Homo sapiens B2R7Y0, cDNA, FLJ93654, highly similar to Homo sapiens serpin peptidase inhibitor, clade B (ovalbumin), member 2 (SERPINB2), mRNA

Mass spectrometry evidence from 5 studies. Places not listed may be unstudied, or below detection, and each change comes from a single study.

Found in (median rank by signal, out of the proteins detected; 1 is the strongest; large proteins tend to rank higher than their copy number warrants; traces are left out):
- coronary artery smooth muscle cells — #1500 of 3800 (1 study)
- HaCaT cells — #2800 of 8400 (1 study)
- gingival fibroblasts (Homo sapiens with Human alphaherpesvirus 1) — #3100 of 5200 (1 study)

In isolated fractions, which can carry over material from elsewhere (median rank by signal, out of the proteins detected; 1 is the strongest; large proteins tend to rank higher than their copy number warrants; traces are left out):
- HPDE H6c7 cells, culture medium — #43 of 510 (1 study)
- MCF10A cells, extracellular vesicles — #380 of 2100 (1 study)

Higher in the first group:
- human gingival fibroblasts cultured in vitro; HSV-1 infection 36 h vs 0 h: 4.5x (n=3)
- human gingival fibroblasts cultured in vitro; HSV-1 infection 48 h vs 0 h: 4.4x (n=3)
- human gingival fibroblasts cultured in vitro; HSV-1 infection 72 h vs 0 h: 4.7x (n=3)